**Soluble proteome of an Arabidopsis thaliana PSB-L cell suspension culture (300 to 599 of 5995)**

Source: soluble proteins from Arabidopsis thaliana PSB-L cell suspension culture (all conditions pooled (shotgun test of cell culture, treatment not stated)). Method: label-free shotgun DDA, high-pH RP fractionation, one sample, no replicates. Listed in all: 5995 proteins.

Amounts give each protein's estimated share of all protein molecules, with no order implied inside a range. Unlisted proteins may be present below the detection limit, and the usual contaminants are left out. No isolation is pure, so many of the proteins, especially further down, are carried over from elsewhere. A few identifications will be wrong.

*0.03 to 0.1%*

| symbol | protein | known location |
| --- | --- | --- |
| AAE7 | Acetate/butyrate--CoA ligase AAE7, peroxisomal | peroxisome |
| AAP19-1 | AP-1 complex subunit sigma-1 | Golgi and cytoplasmic vesicle |
| ABA2 | Xanthoxin dehydrogenase | cytoplasm |
| ABCE2 | ABC transporter E family member 2 | membrane |
| ACO1 | Aconitate hydratase 1 | cytoplasm and mitochondrion |
| ACO2 | Aconitate hydratase 2, mitochondrial | mitochondrion |
| ACP1 | Acyl carrier protein 1, chloroplastic | plastid and chloroplast |
| ACT2/ACT8 | Actin-2 | cytoplasm and cytoskeleton |
| ADF1 | Actin-depolymerizing factor 1 | cytoplasm and cytoskeleton |
| AIG2B | Protein AIG2 B |  |
| AK1 | Aspartokinase 1, chloroplastic | plastid and chloroplast |
| AKR2A | Ankyrin repeat domain-containing protein 2A | cytoplasm and nucleus |
| AKR4C10 | Aldo-keto reductase family 4 member C10 |  |
| AKR4C8 | Aldo-keto reductase family 4 member C8 |  |
| ALAAT1 | Alanine aminotransferase 1, mitochondrial | mitochondrion |
| ALAAT2 | Alanine aminotransferase 2, mitochondrial | mitochondrion |
| ALATS | Alanine--tRNA ligase | mitochondrion and cytoplasm |
| ALDH2B4 | Aldehyde dehydrogenase family 2 member B4, mitochondrial | mitochondrion |
| AMC4 | Metacaspase-4 | cytoplasm and cytosol |
| ANN2 | Annexin D2 | cytoplasm and cytosol |
| APS1 | ATP sulfurylase 1, chloroplastic | plastid and chloroplast |
| APT1 | Adenine phosphoribosyltransferase 1, chloroplastic | plastid and chloroplast |
| ASP1 | Aspartate aminotransferase, mitochondrial | mitochondrion |
| ASP3 | Aspartate aminotransferase 3, chloroplastic | plastid and chloroplast |
| At1g07750 | At1g07750/F24B9_13 |  |
| At1g09620 | Leucine--tRNA ligase, cytoplasmic | cytoplasm and cytosol |
| At1g23190 | Probable phosphoglucomutase, cytoplasmic 1 | cytoplasm |
| At1g24050 | At1g24050/T23E23_11 |  |
| At1g42960 | Inner membrane localized protein |  |
| At1g43190 | Polypyrimidine tract-binding protein homolog 3 | nucleus |
| At1g55890 | Small ribosomal subunit protein mS78 (rPPR3a) | mitochondrion |
| At1g60420 | Probable nucleoredoxin 1 |  |
| At1g62020 | Coatomer subunit alpha-1 | cytoplasm and Golgi |
| At1g72550 | Phenylalanine--tRNA ligase beta subunit, cytoplasmic | cytoplasm and cytosol |
| At1g73230 | Nascent polypeptide-associated complex subunit beta |  |
| At1g74260 | Probable phosphoribosylformylglycinamidine synthase, chloroplastic/mitochondrial | plastid and chloroplast |
| At1g75280 | Isoflavone reductase homolog P3 | cytoplasm |
| At1g77710 | Ubiquitin-fold modifier 1 |  |
| At2g04520 | Eukaryotic translation initiation factor 4C |  |
| At2g05830 | Methylthioribose-1-phosphate isomerase | cytoplasm and nucleus |
| At2g15860 | BAT2 domain protein |  |
| At2g17340 | Damage-control phosphatase At2g17340 |  |
| At2g21390 | Coatomer subunit alpha-2 | cytoplasm and Golgi |
| At2g23930 | Probable small nuclear ribonucleoprotein G | nucleus |
| At2g31725 | Expressed protein |  |
| At2g33210 | Chaperonin CPN60-like 1, mitochondrial | mitochondrion |
| At2g35010 | Thioredoxin O1, mitochondrial | mitochondrion |
| At2g37690 | phosphoribosylaminoimidazole carboxylase |  |
| At2g39795 | Uncharacterized protein At2g39795, mitochondrial | mitochondrion |
| At3g02760 | Histidine--tRNA ligase, cytoplasmic | cytoplasm and cytosol |
| At3g08943 | ARM repeat superfamily protein |  |
| At3g15980 | Coatomer subunit beta'-3 | cytoplasm and Golgi |
| At3g17940 | Aldose 1-epimerase |  |
| At3g23600 | AT3g23600/MDB19_9 |  |
| At3g53970 | Probable proteasome inhibitor |  |
| At3g55410 | 2-oxoglutarate dehydrogenase, mitochondrial |  |
| At3g57890 | TBCC domain-containing protein 1 |  |
| At4g10320 | Isoleucine--tRNA ligase, cytoplasmic | cytoplasm and cytosol |
| At4g17830 | Acetylornithine deacetylase |  |
| At4g19150 | Ankyrin repeat family protein |  |
| At4g19880 | Glutathione S-transferase family protein |  |
| At4g30220 | Probable small nuclear ribonucleoprotein F | nucleus |
| At4g31480 | Coatomer subunit beta-1 | cytoplasm and Golgi |
| At4g31810 | Small ribosomal subunit protein mS47 | mitochondrion |
| At4g34450 | Coatomer subunit gamma | cytoplasm and Golgi |
| At5g05010 | Coatomer subunit delta | cytoplasm and Golgi |
| At5g10920 | Argininosuccinate lyase, chloroplastic | plastid and chloroplast |
| At5g11340 | Acyl-CoA N-acyltransferases (NAT) superfamily protein |  |
| At5g12410 | At5g12410 |  |
| At5g13850 | Nascent polypeptide-associated complex subunit alpha-like protein 3 |  |
| At5g14590 | Isocitrate dehydrogenase [NADP], chloroplastic/mitochondrial | plastid and chloroplast |
| At5g17000 | 2-alkenal reductase [NAD(P)(+)] |  |
| At5g20160 | AT5g20160/F5O24_50 |  |
| At5g26710 | Glutamate--tRNA ligase, cytoplasmic | cytoplasm and cytosol |
| At5g36230 | ARM repeat superfamily protein |  |
| At5g38830 | Cysteine--tRNA ligase 2, cytoplasmic | cytoplasm and cytosol |
| At5g48480 | Uncharacterized protein At5g48480 |  |
| At5g58330 | Malate dehydrogenase [NADP], chloroplastic | plastid and chloroplast |
| At5g63680 | Pyruvate kinase |  |
| ATPA | ATP synthase subunit alpha, mitochondrial | mitochondrion |
| ATUSP | AT3g53990 |  |
| ATX1 | Copper transport protein ATX1 | cytoplasm and cytosol |
| AXS2 | UDP-D-apiose/UDP-D-xylose synthase 2 | cytoplasm |
| BAS1 | 2-Cys peroxiredoxin BAS1, chloroplastic | plastid and chloroplast |
| BCCP1 | Biotin carboxyl carrier protein of acetyl-CoA carboxylase 1, chloroplastic | plastid and chloroplast |
| BLP1 | Is a member of the PF|00364 Biotin-requiring enzymes family |  |
| BOB1 | Protein BOBBER 1 | cytoplasm and cytoplasmic granule |
| CAC2 | Biotin carboxylase, chloroplastic | plastid and chloroplast |
| CAD1 | Probable cinnamyl alcohol dehydrogenase 1 |  |
| CARA | Carbamoyl phosphate synthase small chain, chloroplastic | plastid and chloroplast |
| CBR2 | NADH-cytochrome b5 reductase-like protein | mitochondrion |
| CCT1 | T-complex protein 1 subunit alpha | cytoplasm |
| CCT3 | T-complex protein 1 subunit gamma | cytoplasm |
| CCT6A | T-complex protein 1 subunit zeta 1 | cytoplasm |
| CHC1 | Clathrin heavy chain 1 | cytoplasmic vesicle membrane and membrane |
| CLPC2 | Chaperone protein ClpC2, chloroplastic | plastid and chloroplast |
| CLPP2 | ATP-dependent Clp protease proteolytic subunit 2, mitochondrial | mitochondrion |
| CML13 | Probable calcium-binding protein CML13 |  |
| CPK11 | Calcium-dependent protein kinase 11 | cytoplasm and nucleus |
| CPN10 | 10 kDa chaperonin, mitochondrial | mitochondrion |
| CPN10-1 | 10 kDa chaperonin 1, chloroplastic | plastid and chloroplast |
| CPN10-2 | 10 kDa chaperonin 2, chloroplastic | plastid and chloroplast |
| CSN4 | COP9 signalosome complex subunit 4 | cytoplasm and nucleus |
| CSN5A | COP9 signalosome complex subunit 5a | cytoplasm and nucleus |
| CXE12 | Probable carboxylesterase 12 |  |
| CYFBP | Fructose-1,6-bisphosphatase, cytosolic | cytoplasm and nucleus |
| CYP19-2 | Peptidyl-prolyl cis-trans isomerase CYP19-2 | cytoplasm |
| CYP20-1 | Peptidyl-prolyl cis-trans isomerase CYP20-1 | endoplasmic reticulum and secreted |
| CYP20-3 | Peptidyl-prolyl cis-trans isomerase CYP20-3, chloroplastic | plastid and chloroplast |
| CYT1 | Mannose-1-phosphate guanylyltransferase 1 | cytoplasm and nucleus |
| DAPF | Diaminopimelate epimerase, chloroplastic | plastid and chloroplast |
| DHAD | Dihydroxy-acid dehydratase, chloroplastic | plastid and chloroplast |
| DHAR3 | Glutathione S-transferase DHAR3, chloroplastic | plastid and chloroplast |
| DHQS | 3-dehydroquinate synthase, chloroplastic | plastid and chloroplast |
| DSK2A | Ubiquitin domain-containing protein DSK2a | nucleus and cytoplasm |
| DSK2B | Ubiquitin domain-containing protein DSK2b | nucleus and cytoplasm |
| E1 ALPHA | Pyruvate dehydrogenase E1 component subunit alpha-1, mitochondrial | mitochondrion |
| EIF2B | Eukaryotic translation initiation factor 2 subunit beta | cytoplasm and cytosol |
| EIF3B-2 | Eukaryotic translation initiation factor 3 subunit B |  |
| ELF5A-3 | Eukaryotic translation initiation factor 5A-3 |  |
| EMB1144 | Chorismate synthase, chloroplastic | plastid and chloroplast |
| ENO1 | Enolase 1, chloroplastic | plastid and chloroplast |
| F14P3.15 | Eukaryotic translation initiation factor 3 subunit M |  |
| F24K9.7 | Eukaryotic translation initiation factor 3 subunit G |  |
| F26K9_240 | At3g62810 |  |
| F27K7.11 | 3-phosphoshikimate 1-carboxyvinyltransferase |  |
| F9N12.9 | Ribulose-phosphate 3-epimerase |  |
| FES1A | Fes1A |  |
| FMT | Clustered mitochondria protein | cytoplasm |
| FNRL | F9L1.8 protein |  |
| FQR1 | NAD(P)H dehydrogenase (quinone) FQR1 | cell membrane |
| FTRC | Ferredoxin-thioredoxin reductase catalytic chain, chloroplastic | plastid and chloroplast |
| G6PD2 | Glucose-6-phosphate 1-dehydrogenase 2, chloroplastic | plastid and chloroplast |
| GAD1 | Glutamate decarboxylase 1 |  |
| GAPB | Glyceraldehyde-3-phosphate dehydrogenase GAPB, chloroplastic | plastid and chloroplast |
| GAPC2 | Glyceraldehyde-3-phosphate dehydrogenase GAPC2, cytosolic | cytoplasm and nucleus |
| GAPCP1 | Glyceraldehyde-3-phosphate dehydrogenase GAPCP1, chloroplastic | plastid and chloroplast |
| GDCST | Aminomethyltransferase, mitochondrial | mitochondrion |
| GDI1 | Guanosine nucleotide diphosphate dissociation inhibitor 1 |  |
| GGAT1 | Glutamate--glyoxylate aminotransferase 1 | peroxisome |
| GH3.15 | Indole-3-acetic acid-amido synthetase GH3.15 |  |
| GLDP1 | Glycine dehydrogenase (decarboxylating) 1, mitochondrial | mitochondrion |
| GLYR1 | Glyoxylate/succinic semialdehyde reductase 1 | cytoplasm and cytosol |
| GRF10 | 14-3-3-like protein GF14 epsilon | nucleus and cytoplasm |
| GRF8 | 14-3-3-like protein G-BOX factor 14 kappa | nucleus and cytoplasm |
| GRXC4 | Glutaredoxin-C4 | cytoplasm |
| GRXS14 | Monothiol glutaredoxin-S14, chloroplastic | plastid and chloroplast |
| GSH1 | Glutamate--cysteine ligase, chloroplastic | plastid and chloroplast |
| GSTF10 | Glutathione S-transferase F10 | cytoplasm and cytosol |
| GSTF6/GSTF7 | Glutathione S-transferase F6 | cytoplasm and cytosol |
| GSTF9 | Glutathione S-transferase F9 | cytoplasm and cytosol |
| GSTU5 | Glutathione S-transferase U5 | cytoplasm and cytosol |
| GSTU6 | Glutathione S-transferase U6 | cytoplasm and cytosol |
| HACL | 2-hydroxyacyl-CoA lyase |  |
| HISN1A | ATP phosphoribosyltransferase 1, chloroplastic | plastid and chloroplast |
| HISN4 | Imidazole glycerol phosphate synthase hisHF, chloroplastic | plastid and chloroplast |
| HOP1 | Hsp70-Hsp90 organizing protein 1 | cytoplasm and nucleus |
| HSP70-6 | Heat shock 70 kDa protein 6, chloroplastic | plastid and chloroplast |
| HSP70-7 | Heat shock 70 kDa protein 7, chloroplastic | plastid and chloroplast |
| HSP90-6 | Heat shock protein 90-6, mitochondrial | mitochondrion |
| HSP90-7 | Endoplasmin homolog | endoplasmic reticulum |
| ILL4 | IAA-amino acid hydrolase ILR1-like 4 | endoplasmic reticulum |
| IMDH3 | 3-isopropylmalate dehydrogenase 3, chloroplastic | plastid and chloroplast |
| IPP1 | Isopentenyl-diphosphate Delta-isomerase I, chloroplastic | plastid and chloroplast |
| IRP5 | Alba DNA/RNA-binding protein |  |
| ITPK1 | Inositol-tetrakisphosphate 1-kinase 1 |  |
| KJC2 | ADP-glucose pyrophosphorylase family protein |  |
| LA1 | La protein 1 | nucleus and nucleoplasm |
| LAP1 | Leucine aminopeptidase 1 | cytoplasm |
| LKHA4 | Leucine aminopeptidase | cytoplasm |
| LOG8 | Cytokinin riboside 5'-monophosphate phosphoribohydrolase LOG8 | cytoplasm and nucleus |
| LON1 | Lon protease homolog 1, mitochondrial | mitochondrion |
| LPD1 | Dihydrolipoyl dehydrogenase 1, mitochondrial | mitochondrion |
| LTA3 | Dihydrolipoyllysine-residue acetyltransferase component 1 of pyruvate dehydrogenase complex, mitochondrial | mitochondrion |
| MAGO | Protein mago nashi homolog | nucleus and nucleolus |
| MAP1A | Methionine aminopeptidase 1A | cytoplasm |
| MBG8.2 | At5g54760 |  |
| MDAR1 | Monodehydroascorbate reductase 1, peroxisomal | peroxisome |
| MDAR2 | Monodehydroascorbate reductase 2 | cytoplasm |
| MDAR5 | Monodehydroascorbate reductase, chloroplastic/mitochondrial | plastid and chloroplast |
| MEC18.18 | Aha1 domain-containing protein |  |
| MEFG1 | Elongation factor G-1, mitochondrial | mitochondrion |
| MIJ24.9 | Large ribosomal subunit protein mL53 |  |
| MJB24.14 | glucose-6-phosphate 1-epimerase |  |
| MJC20.7 | Metal-dependent protein hydrolase |  |
| MSR4 | Peptide methionine sulfoxide reductase A4, chloroplastic | plastid and chloroplast |
| MTHFR1 | Methylenetetrahydrofolate reductase (NADH) 1 |  |
| MUR1 | GDP-mannose 4,6 dehydratase 2 |  |
| MVD1 | Diphosphomevalonate decarboxylase MVD1, peroxisomal | peroxisome |
| NAGK | Acetylglutamate kinase, chloroplastic | plastid and chloroplast |
| NASP | Tetratricopeptide repeat (TPR)-like superfamily protein |  |
| NIFU5 | NifU-like protein 5, mitochondrial | mitochondrion |
| NIT1 | Nitrilase 1 |  |
| NIT2 | Nitrilase 2 | cell membrane |
| NLP3 | Omega-amidase, chloroplastic | plastid and chloroplast |
| NOP5-2 | Probable nucleolar protein 5-2 | nucleus and nucleolus |
| NOP56 | Nucleolar protein 56 |  |
| NRPB9A | DNA-directed RNA polymerases II, IV and V subunit 9A | nucleus and nucleolus |
| NRS/ER | Bifunctional dTDP-4-dehydrorhamnose 3,5-epimerase/dTDP-4-dehydrorhamnose reductase |  |
| NUCL1 | Nucleolin 1 | nucleus and nucleolus |
| OASB | Cysteine synthase, chloroplastic/chromoplastic | plastid and chloroplast |
| OASC | Cysteine synthase, mitochondrial | mitochondrion |
| OMR1 | Threonine dehydratase biosynthetic, chloroplastic | plastid and chloroplast |
| OTC | Ornithine transcarbamylase, chloroplastic | plastid and chloroplast |
| OTU2 | OVARIAN TUMOR DOMAIN-containing deubiquitinating enzyme 2 |  |
| OTU5 | OVARIAN TUMOR DOMAIN-containing deubiquitinating enzyme 5 |  |
| P2 | NADP-dependent alkenal double bond reductase P2 |  |
| PAA1 | Proteasome subunit alpha type-6-A | cytoplasm and nucleus |
| PAB8 | Polyadenylate-binding protein 8 | cytoplasm and nucleus |
| PAC1 | Proteasome subunit alpha type-4-A | cytoplasm and nucleus |
| PAD1 | Proteasome subunit alpha type-7-A | cytoplasm and nucleus |
| PATL4 | Patellin-4 | membrane and cytoplasm |
| PBA1 | Proteasome subunit beta type-6 | cytoplasm and nucleus |
| PBC1 | Proteasome subunit beta type-3-A | cytoplasm and nucleus |
| PBE2 | Proteasome subunit beta type-5-B | cytoplasm and nucleus |
| PCP | Small nuclear ribonucleoprotein E |  |
| PDIL1-4 | Protein disulfide isomerase-like 1-4 | endoplasmic reticulum and Golgi |
| PDX11 | Pyridoxal 5'-phosphate synthase subunit PDX1.1 | cytoplasm |
| PFK5 | ATP-dependent 6-phosphofructokinase 5, chloroplastic | plastid and chloroplast |
| PFP-ALPHA2 | Pyrophosphate--fructose 6-phosphate 1-phosphotransferase subunit alpha 2 | cytoplasm |
| PFP-BETA1 | Pyrophosphate--fructose 6-phosphate 1-phosphotransferase subunit beta 1 | cytoplasm |
| PGIC | Glucose-6-phosphate isomerase, cytosolic | cytoplasm |
| PHS2 | Alpha-glucan phosphorylase 2, cytosolic | cytoplasm |
| PIN1 | Peptidyl-prolyl cis-trans isomerase Pin1 |  |
| PMK | Phosphomevalonate kinase, peroxisomal | peroxisome |
| PMRT15 | Protein arginine N-methyltransferase 1.5 | cytoplasm |
| PNSL5 | Photosynthetic NDH subunit of lumenal location 5, chloroplastic | plastid and chloroplast |
| PPA6 | Soluble inorganic pyrophosphatase 6, chloroplastic | plastid and chloroplast |
| PREP1 | Presequence protease 1, chloroplastic/mitochondrial | plastid and chloroplast |
| PRF2 | Profilin-2 | cytoplasm and cytoskeleton |
| PRF3/PRF5 | Profilin-3 | cytoplasm and cytoskeleton |
| PRMT11 | Protein arginine N-methyltransferase 1.1 | nucleus and cytoplasm |
| PRXIIC/PRXIID | Peroxiredoxin-2C | cytoplasm |
| PRXIIE | Peroxiredoxin-2E, chloroplastic | plastid and chloroplast |
| PS2 | Inorganic pyrophosphatase 1 |  |
| PSAT1 | Phosphoserine aminotransferase 1, chloroplastic | plastid and chloroplast |
| PTP1 | Protein-tyrosine-phosphatase PTP1 | cytoplasm and cytosol |
| PUR5 | Phosphoribosylformylglycinamidine cyclo-ligase, chloroplastic | plastid and chloroplast |
| QPT | Nicotinate-nucleotide pyrophosphorylase [carboxylating], chloroplastic | plastid and chloroplast |
| RACK1A | Small ribosomal subunit protein RACK1z | cytoplasm and nucleus |
| RACK1B | Small ribosomal subunit protein RACK1y |  |
| RANBP1A | Ran-binding protein 1 homolog a | nucleus and nuclear pore complex |
| RANBP1C | Ran-binding protein 1 homolog c | nucleus and nuclear pore complex |
| RBG3 | Glycine-rich RNA-binding protein 3, mitochondrial | mitochondrion |
| RBP45C | Polyadenylate-binding protein RBP45C | nucleus |
| RBX1A | RING-box protein 1a | cytoplasm and nucleus |
| RFNR2 | Ferredoxin--NADP reductase, root isozyme 2, chloroplastic | plastid and chloroplast |
| RGP5 | Probable UDP-arabinopyranose mutase 5 | cytoplasm and cytosol |
| RH11 | DEAD-box ATP-dependent RNA helicase 11 |  |
| RH38 | DEAD-box ATP-dependent RNA helicase 38 | cytoplasm and nucleus |
| RPL10AB | Large ribosomal subunit protein uL1y |  |
| RPL13AB | Large ribosomal subunit protein uL13y |  |
| RPL14B | Large ribosomal subunit protein eL14y |  |
| RPL22C | Large ribosomal subunit protein eL22y |  |
| RPN11 | 26S proteasome non-ATPase regulatory subunit 14 homolog |  |
| RPN2A | 26S proteasome non-ATPase regulatory subunit 1 homolog A |  |
| RPN7 | 26S proteasome non-ATPase regulatory subunit 6 homolog |  |
| RPN9B | 26S proteasome non-ATPase regulatory subunit 13 homolog B |  |
| RPP3B | Large ribosomal subunit protein P3y |  |
| RPS13B | Small ribosomal subunit protein uS15y |  |
| RPS15A | Small ribosomal subunit protein uS19u | cytoplasm |
| RPS17D/RPS17B/RPS17A | Small ribosomal subunit protein eS17w |  |
| RPS23B/RPS23A | Small ribosomal subunit protein uS12y |  |
| RPS26B | Small ribosomal subunit protein eS26z |  |
| RPS2C | Small ribosomal subunit protein uS5x |  |
| RPS7A | Small ribosomal subunit protein eS7z |  |
| RPS7B | Small ribosomal subunit protein eS7y |  |
| RPT1A | 26S proteasome regulatory subunit 7 homolog A | cytoplasm and nucleus |
| RPT4B | 26S proteasome regulatory subunit S10B homolog B | cytoplasm and nucleus |
| SAR1A | Small COPII coat GTPase SAR1A | endoplasmic reticulum and Golgi |
| SCE1 | SUMO-conjugating enzyme SCE1 |  |
| SDH2-1 | Succinate dehydrogenase [ubiquinone] iron-sulfur subunit 1, mitochondrial | mitochondrion |
| SELO | Selenoprotein O |  |
| SPDSYN1 | Spermidine synthase 1 |  |
| SS1 | Starch synthase 1, chloroplastic/amyloplastic | plastid and chloroplast |
| SSU1 | 3-isopropylmalate dehydratase small subunit 1 | plastid and chloroplast |
| SYNC1 | Asparagine--tRNA ligase, cytoplasmic 1 | cytoplasm and cytosol |
| THFS | Formate--tetrahydrofolate ligase |  |
| TIF3A1 | Eukaryotic translation initiation factor 3 subunit A | cytoplasm |
| TIF3C1 | Eukaryotic translation initiation factor 3 subunit C | cytoplasm |
| TIF3H1 | Eukaryotic translation initiation factor 3 subunit H | cytoplasm |
| TIF3K1 | Eukaryotic translation initiation factor 3 subunit K | cytoplasm |
| TIM10 | Mitochondrial import inner membrane translocase subunit TIM10 | mitochondrion |
| TIM8 | Mitochondrial import inner membrane translocase subunit TIM8 | mitochondrion |
| TIM9 | Mitochondrial import inner membrane translocase subunit TIM9 | mitochondrion |
| TRM112A | Multifunctional methyltransferase subunit TRM112 homolog A |  |
| TRN1 | Transportin-1 | cytoplasm and nucleus |
| TS1 | Threonine synthase 1, chloroplastic | plastid and chloroplast |
| TSBTYPE2 | tryptophan synthase |  |
| UBA1 | Ubiquitin-activating enzyme E1 1 |  |
| UBC14 | Ubiquitin-conjugating enzyme E2 14 |  |
| UBC36 | Ubiquitin-conjugating enzyme E2 36 |  |
| UCH3 | Ubiquitin carboxyl-terminal hydrolase 3 |  |
| UEV1C | Ubiquitin-conjugating enzyme E2 variant 1C |  |
| UGD2 | UDP-glucose 6-dehydrogenase 2 |  |
| UMK3 | UMP-CMP kinase 3 | cytoplasm and nucleus |
| VDAC3 | Mitochondrial outer membrane protein porin 3 | cell membrane and mitochondrion |
| VHA-B1/VHA-B3 | V-type proton ATPase subunit B1 | vacuole |
| WIN1 | Acetylornithine aminotransferase, chloroplastic/mitochondrial | plastid and chloroplast |
| Y14 | RNA-binding protein Y14 | nucleus and nucleolus |